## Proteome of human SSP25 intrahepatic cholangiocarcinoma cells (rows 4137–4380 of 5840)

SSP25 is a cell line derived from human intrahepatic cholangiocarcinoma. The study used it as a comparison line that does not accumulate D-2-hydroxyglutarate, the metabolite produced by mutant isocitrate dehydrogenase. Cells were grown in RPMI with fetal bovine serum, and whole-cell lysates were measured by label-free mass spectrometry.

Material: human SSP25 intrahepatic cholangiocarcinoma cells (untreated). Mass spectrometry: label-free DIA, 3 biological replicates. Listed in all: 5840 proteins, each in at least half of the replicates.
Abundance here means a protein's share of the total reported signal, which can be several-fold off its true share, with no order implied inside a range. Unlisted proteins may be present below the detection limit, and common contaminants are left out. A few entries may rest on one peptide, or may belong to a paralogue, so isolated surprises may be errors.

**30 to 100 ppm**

ABI2
ACTR10
ADAM17
ADD2
ADPGK
AFAP1L2
AFF4
AKAP9
ALG13
AMBRA1
ANKRD28
AP3M2
APOL2
ARHGAP11A
ARHGEF40
ARMC5
ASF1B
ASL
ATR
BBX
BCAR3
BCL10
BCL9L
BIRC6
BPGM
BRCC3
CAMK2D
CASP9
CBX8
CCDC25
CCDC86
CCDC97
CD2BP2
CD47
CDC42BPA
CDCA7L
CDYL
CEBPD
CEP170
CHAF1A
CHD1
CHEK1
CLIP2
CLK3
CNIH4
COA1
COQ7
CPNE8
CPPED1
CRELD2
CSNK1G2
CSTF2T
CUX1
DCAF13
DCLK1
DCTPP1
DHX16
DMAC2
DNAJC11
DNAJC16
DNAJC21
DNTTIP1
DPH2
DSP
DYNC2I2
E9PSI1 (Transmembrane 9 superfamily member)
EEPD1
EIPR1
EMC7
ENG
ENSA
ETNK2
EXT2
FBXL18
FCHO2
FECH
FERMT2
FNBP4
FNTA
FOCAD
FOXK2
FSTL1
FZD2
GDE1
GIPC1
GLRX5
GNAQ
GNB4
GNG10
GNL3L
GOLM2
GPN2
GPR107
GPR39
GPT2
GRK2/GRK3
HDAC3
HIP1R
HMGA2
HSF1
HTT
IFI44
IKBKE
IL6ST
INTS6
IRF2
ITCH
JUND
KAT7
KDM2A
KIF15
KLF16
KSR1
LANCL2
LMF2
LMO7
LRCH1
LRRC20
LRRC8A
MAD2L1
MAGED1
MALSU1
MAPKAPK2
MAPKAPK3
MARS2
MBOAT7
MCU
MCUB
MESD
MGAT2
MKKS
MLH1
MMP14
MOCS2
MORF4L1
MRPL47
MRPS6
MSTO1
MTARC1/MTARC2
MUL1
MYL1/MYL3
NADSYN1
NAF1
NAT14
NAXD
NCAM1
NDUFB7
NEDD4L
NF2
NFYB
NIPA1
NLRX1
NPEPL1
NR3C1
NRBP1
NRDC
NUB1
NUDCD3
NUF2
OGT
OXA1L
OXR1
PAXBP1
PCIF1
PES1
PHAX
PHF8
PIGO
PKIG
PM20D2
PNKP
PODXL
POLE
POLR2K
POMP
PPIL3
PPP1R11
PRIM1
PTGFRN
PTPN9
PUDP
PUM2
QRSL1
RAB22A
RBPMS
RCOR3
REEP5
RIMOC1
RMC1
RPRD1A
RPS6KB1
RRAD
S100A12
SAMD1
SAMD9
SBNO1
SCAF11
SCAMP2
SCRN3
SDF2L1
SDR39U1
SEL1L
SETD3
SH2D7
SKA3
SLC25A29
SLC38A1
SLC4A1AP
SLMAP
SMC5
SNRPG
SNTB1
SPAST
SRD5A3
SRGAP2B
SRSF2
STAU2
TACC3
TASOR
TBC1D17
TBC1D24
TFIP11
TIMELESS
TOR3A
TRAPPC4
TRIM11
TRIM38
TRIM4
TRIP11
TSPYL5
TTC38
UBR2
UIMC1
UTP15
VPS33B
VPS39
VPS53
WDR44
WHR1
XPA
YEATS4
YY1AP1
ZNF593
ZNFX1